Title: Usp31 (ubiquitinyl hydrolase 1), Rattus norvegicus

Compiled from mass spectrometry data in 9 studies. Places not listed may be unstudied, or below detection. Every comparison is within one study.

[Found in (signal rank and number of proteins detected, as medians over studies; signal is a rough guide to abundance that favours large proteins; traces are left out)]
* frontal cortex [rank 2000 of 6700 (1 study)]
* spinal cord [rank 3000 of 6700 (2 studies, 1700 to 4400)]
* hippocampus [rank 3300 of 6800 (4 studies, 2100 to 4100)]
* trigeminal ganglion [rank 3000 of 4800 (1 study)]
* cerebellar white matter [rank 3200 of 4900 (1 study)]

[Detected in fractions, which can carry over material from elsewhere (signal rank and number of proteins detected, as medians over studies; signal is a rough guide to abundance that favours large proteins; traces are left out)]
* frontal cortex, synaptosomes [rank 1700 of 6700 (1 study)]